## Endogenous peptidome of mouse brain from lean C57BLKS db/+ mice [1-157 of 629]

Whole brains from heterozygous db/+ mice on the C57BLKS background were heat-stabilized straight after dissection to stop post-mortem protein breakdown. Naturally occurring peptides were then separated from intact proteins on a molecular weight cut-off filter and identified without assuming any digestion enzyme. Each entry sums the peptides that map to one precursor protein. db/+ mice carry one working leptin receptor allele, are lean, and serve as controls for db/db mice.

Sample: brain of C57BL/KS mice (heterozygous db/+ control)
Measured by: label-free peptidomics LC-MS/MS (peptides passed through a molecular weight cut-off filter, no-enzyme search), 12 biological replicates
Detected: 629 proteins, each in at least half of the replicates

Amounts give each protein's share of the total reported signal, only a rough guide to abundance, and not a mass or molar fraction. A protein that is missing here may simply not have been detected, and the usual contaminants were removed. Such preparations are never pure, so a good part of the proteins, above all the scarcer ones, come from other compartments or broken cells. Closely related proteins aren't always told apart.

| Gene | Accession | Share (%) | Usual location |
| --- | --- | --- | --- |
| Cox5a | P12787 | 9.9 | mitochondrion |
| Scg2 | Q03517 | 9.4 | secreted |
| Penk | P22005 | 5.5 | cytoplasmic vesicle and secretory vesicle |
| Chgb | P16014 | 4.8 | secreted |
| Pcsk1n | Q9QXV0 | 3.9 | secreted and Golgi |
| Uqcrfs1 | Q9CR68 | 3.1 | mitochondrion |
| Pebp1 | P70296 | 2.7 | cytoplasm |
| Vgf | Q0VGU4 | 2.7 | secreted and cytoplasmic vesicle |
| Mif | P34884 | 2.7 | secreted and cytoplasm |
| Atp5f1d | Q9D3D9 | 2.6 | mitochondrion |
| Atp5pd | Q9DCX2 | 2.1 | mitochondrion |
| Actb | P60710 | 1.9 | cytoplasm and cytoskeleton |
| Sst | P60041 | 1.8 | secreted |
| Ppia | P17742 | 1.6 | cytoplasm and secreted |
| Ctsd | P18242 | 1.6 | lysosome and melanosome |
| Bcan | Q61361 | 1.5 | secreted and extracellular space |
| Atp5pf | P97450 | 1.3 | mitochondrion |
| Psmb6 | Q60692 | 1.1 | cytoplasm and nucleus |
| Prdx5 | P99029 | 1 | mitochondrion and cytoplasm |
| Chga | P26339 | 1 | cytoplasmic vesicle and secretory vesicle |
| Tubb4b | P68372 | 0.98 | cytoplasm and cytoskeleton |
| Snap91 | Q61548 | 0.93 | cell membrane and membrane |
| Clta | B1AWD9 | 0.89 |  |
| Trh | Q62361 | 0.8 | secreted |
| Hspe1 | Q64433 | 0.78 | mitochondrion |
| Dpysl2 | O08553 | 0.77 | cytoplasm and cytosol |
| Hba | P01942 | 0.72 |  |
| Cbln1 | Q9R171 | 0.65 | secreted and postsynaptic cell membrane |
| Tac1 | P41539 | 0.64 | secreted |
| Cox6b1 | P56391 | 0.61 | mitochondrion |
| Cox6a1 | P43024 | 0.59 | mitochondrion |
| Nrgn | P60761 | 0.57 | cytoplasm and synapse |
| Pdyn | O35417 | 0.57 | secreted |
| Dnajc5 | P60904 | 0.55 | cytoplasm and cytosol |
| Tpi1 | P17751 | 0.52 | cytoplasm |
| Ubqln2 | Q9QZM0 | 0.52 | cytoplasm and nucleus |
| Npy | P57774 | 0.49 | secreted and cytoplasmic vesicle |
| Uqcrb | Q9D855 | 0.45 | mitochondrion |
| Txn | P10639 | 0.43 | nucleus and cytoplasm |
| Eef1b | O70251 | 0.41 |  |
| Eno2 | P17183 | 0.41 | cytoplasm and cell membrane |
| Cck | P09240 | 0.39 | secreted |
| Rps21 | Q9CQR2 | 0.37 | cytoplasm and cytosol |
| Vip | A0A0R4J003 | 0.37 |  |
| Eif4b | Q8BGD9 | 0.36 |  |
| Eif4h | Q9WUK2 | 0.35 | cytoplasm and perinuclear region |
| Scg5 | P12961 | 0.35 | secreted |
| Ckb | Q04447 | 0.32 | cytoplasm and cytosol |
| Ndufab1 | Q9CR21 | 0.32 | mitochondrion |
| Gcsh | Q91WK5 | 0.32 | mitochondrion |
| Vcan | Q62059 | 0.31 | secreted and extracellular space |
| Snap25 | P60879 | 0.31 | cytoplasm and perinuclear region |
| Cox5b | P19536 | 0.29 | mitochondrion |
| Nebl | Q9DC07 | 0.27 | cytoplasm |
| Fkbp1a | P26883 | 0.27 | cytoplasm and cytosol |
| Cbln4 | Q8BME9 | 0.26 | secreted and synapse |
| Tuba1b | P05213 | 0.26 | cytoplasm and cytoskeleton |
| Hint1 | P70349 | 0.26 | cytoplasm and nucleus |
| Mcpt4 | P21812 | 0.25 |  |
| C1qbp | O35658 | 0.25 | mitochondrion and nucleus |
| Tmsb4x | P20065 | 0.25 | cytoplasm and cytoskeleton |
| Dbi | P31786 | 0.25 | endoplasmic reticulum and Golgi |
| Scg3 | P47867 | 0.24 | cytoplasmic vesicle and secretory vesicle |
| Map2 | P20357 | 0.24 | cytoplasm and cytoskeleton |
| Cox7b | P56393 | 0.24 | mitochondrion |
| Pcsk2 | P21661 | 0.23 | cytoplasmic vesicle and secretory vesicle |
| Ctsb | P10605 | 0.23 | lysosome and melanosome |
| Fga | E9PV24 | 0.23 | secreted |
| Ndufs5 | Q99LY9 | 0.21 | mitochondrion |
| Aak1 | Q3UHJ0 | 0.21 | cell membrane and membrane |
| Mbp | F6RWW8 | 0.21 |  |
| Pcsk1 | P63239 | 0.2 | cytoplasmic vesicle and secretory vesicle |
| Capza2 | P47754 | 0.2 |  |
| Txn2 | P97493 | 0.2 | mitochondrion |
| Mllt11 | P97783 | 0.19 | nucleus and cytoplasm |
| Mapt | P10637 | 0.19 | cytoplasm and cytosol |
| Adcyap1 | O70176 | 0.18 | secreted |
| Mapk1ip1l | Q8BH93 | 0.18 |  |
| Alb | P07724 | 0.18 | secreted |
| Acta1/Actc1/Actg2/… | P68134 | 0.18 | cytoplasm and cytoskeleton |
| Vamp2 | P63044 | 0.17 | cytoplasmic vesicle and secretory vesicle |
| Atp1a3 | Q6PIC6 | 0.17 | cell membrane |
| Sh3bgrl3 | Q91VW3 | 0.17 | cytoplasm and cytosol |
| Vdac1 | Q60932 | 0.16 | mitochondrion and cell membrane |
| Pmch | P56942 | 0.16 | secreted |
| Uchl1 | Q9R0P9 | 0.15 | cytoplasm and endoplasmic reticulum |
| Cartpt | P56388 | 0.15 | secreted |
| Atp5me | Q06185 | 0.14 | mitochondrion |
| Gapdh | P16858 | 0.14 | cytoplasm and cytosol |
| Csdc2 | Q91YQ3 | 0.14 | nucleus and cytoplasm |
| Kgd4 | Q9CQX8 | 0.14 | mitochondrion |
| Map4 | Q78TF3 | 0.14 |  |
| Pkm | P52480 | 0.14 | cytoplasm and nucleus |
| Eif5a | P63242 | 0.14 | cytoplasm and nucleus |
| Epn1 | Q80VP1 | 0.13 | cytoplasm and cell membrane |
| Sparcl1 | P70663 | 0.13 | secreted and extracellular space |
| Avp | P35455 | 0.13 | secreted |
| Syngr3 | Q8R191 | 0.13 | cytoplasmic vesicle and secretory vesicle |
| Tubb2a | Q7TMM9 | 0.13 | cytoplasm and cytoskeleton |
| Map6 | Q7TSJ2 | 0.12 | cytoplasm and cytoskeleton |
| Anp32a | O35381 | 0.11 | nucleus and cytoplasm |
| Crtc1 | Q68ED7 | 0.11 | cytoplasm and nucleus |
| Amph | Q7TQF7 | 0.11 | cytoplasmic vesicle and secretory vesicle |
| Tmsb10 | Q6ZWY8 | 0.11 | cytoplasm and cytoskeleton |
| Cd99l2 | Q8BIF0 | 0.11 | cell membrane and cell junction |
| Set | Q9EQU5 | 0.11 | cytoplasm and cytosol |
| Atp5f1a | Q03265 | 0.11 | mitochondrion and cell membrane |
| Sncb | Q91ZZ3 | 0.11 | cytoplasm |
| Ncan | P55066 | 0.11 | secreted |
| Hebp1 | Q9R257 | 0.11 | cytoplasm |
| Pnoc | Q64387 | 0.11 | secreted |
| Paip2 | Q9D6V8 | 0.11 | cytoplasm |
| Slc17a6 | Q8BLE7 | 0.1 | cytoplasmic vesicle and secretory vesicle |
| Snca | O55042 | 0.1 | cytoplasm and membrane |
| Ppie | Q9QZH3 | 0.1 | nucleus |
| Atp5f1b | P56480 | 0.1 | mitochondrion |
| Ywhae | P62259 | 0.099 | nucleus and cytoplasm |
| H2bc4/H2bc18/H2bc9/… | Q6ZWY9 | 0.098 | nucleus and chromosome |
| Hdgfl3 | Q9JMG7 | 0.097 | nucleus |
| Srsf1 | Q6PDM2 | 0.097 | cytoplasm and nucleus |
| Plagl1 | Q3UQW2 | 0.094 |  |
| Pacsin1 | Q61644 | 0.092 | cytoplasm and cell projection |
| Cfl1 | P18760 | 0.089 | nucleus and cytoplasm |
| Glo1 | Q9CPU0 | 0.088 |  |
| Hbb-bs | A8DUK4 | 0.088 |  |
| Rplp2 | P99027 | 0.087 |  |
| Nefl | P08551 | 0.086 | cell projection and axon |
| Basp1 | Q91XV3 | 0.085 | cell membrane and cell projection |
| Tpt1 | P63028 | 0.084 | cytoplasm |
| Crh | Q8CIT0 | 0.083 | secreted |
| Glul | P15105 | 0.082 | cytoplasm and cytosol |
| Arf3/Arf2 | P61205 | 0.082 | Golgi and cytoplasm |
| Wasf1 | Q8R5H6 | 0.081 | cytoplasm and cytoskeleton |
| Slc1a3 | P56564 | 0.08 | cell membrane |
| Vim | P20152 | 0.077 | cytoplasm and cytoskeleton |
| Map1a | Q9QYR6 | 0.077 | cytoplasm and cytoskeleton |
| Psmd14 | O35593 | 0.075 |  |
| Ywhaz | P63101 | 0.074 | cytoplasm and melanosome |
| Uqcr11 | Q9CPX8 | 0.073 | mitochondrion |
| Pam | P97467 | 0.071 | cytoplasmic vesicle and secretory vesicle membrane |
| Eif1 | P48024 | 0.071 | cytoplasm |
| Ndufs4 | Q9CXZ1 | 0.07 | mitochondrion |
| Calca | Q99JA0 | 0.07 | secreted |
| Hdgfl2 | Q3UMU9 | 0.069 | cytoplasm and nucleus |
| Ndufa4 | Q62425 | 0.068 | mitochondrion |
| Pgam1 | Q9DBJ1 | 0.067 |  |
| Aldoa | P05064 | 0.067 | cytoplasm and myofibril |
| Cbln2 | Q8BGU2 | 0.067 | secreted |
| Hnrnpa2b1 | O88569 | 0.065 | nucleus and nucleoplasm |
| Prdx6 | O08709 | 0.063 | cytoplasm and lysosome |
| Gabre | A2AMW3 | 0.063 |  |
| Mtpn | P62774 | 0.061 | cytoplasm and nucleus |
| Rpl31 | P62900 | 0.058 | cytoplasm |
| Dbnl | Q62418 | 0.058 | cytoplasm and cytoskeleton |
| Ctsl | P06797 | 0.057 | lysosome and apical cell membrane |
| Cst3 | P21460 | 0.057 | secreted |
| B2m | P01887 | 0.057 | secreted |

Fragments of neuropeptide and granin precursors rank near the top: secretogranin-2, proenkephalin-A, secretogranin-1, ProSAAS, VGF, somatostatin and chromogranin-A. Small mitochondrial respiratory-chain subunits such as Cox5a and the Rieske protein also rank high, which fits how peptides from abundant, easily degraded proteins collect in this fraction. Levels reflect the endogenous peptides recovered rather than the amount of each intact protein, and hemoglobin fragments come from blood within the tissue.